thiN – Thiamine pyrophosphokinase in Bacillus subtilis

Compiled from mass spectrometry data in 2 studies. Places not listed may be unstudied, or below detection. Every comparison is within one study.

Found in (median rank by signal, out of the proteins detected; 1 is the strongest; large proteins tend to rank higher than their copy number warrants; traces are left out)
pellicle biofilm | rank 1700 of 2500 (1 study)

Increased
60 min at 54 °C vs before heat shock, wild type, in Bacillus subtilis cultures grown in LB medium at 37 °C: quantified only in WT 60 min (n=3)
ymcA deletion vs wild type, before heat shock, in Bacillus subtilis cultures grown in LB medium at 37 °C: quantified only in ymcA 0 min (n=3)

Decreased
20 h vs 8 h of biofilm growth, in pellicle biofilm of Bacillus subtilis NCIB 3610: 1.8x (n=3)
32 h vs 8 h of biofilm growth, in pellicle biofilm of Bacillus subtilis NCIB 3610: 3.5x (n=3)